Peroxidase (GLYMA_05G103600), Glycine max

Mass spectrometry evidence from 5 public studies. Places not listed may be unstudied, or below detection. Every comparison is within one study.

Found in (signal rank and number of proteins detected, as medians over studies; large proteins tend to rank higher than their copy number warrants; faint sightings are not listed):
- leaf; no. 130 of 1800 (3 studies, 120 to 140)
- leaf (Glycine max with Tetranychus urticae); no. 250 of 840 (1 study)
- radicle; no. 1000 of 3100 (1 study)
- root; no. 2400 of 5500 (1 study)

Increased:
- leaves of soybean plants (Glycine max); Tetranychus urticae infestation (21 days) vs not infested: quantified only in infested 21 days (n=3)

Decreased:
- radicles of germinating soybean seeds; 50 mM CaCl2 vs water: 3× (n=3)
- roots including hypocotyl of 4-day-old soybean seedlings, flooding-tolerant mutant line; flooding (2 days) vs non-flooded, in mutant line: 1.8× (n=3)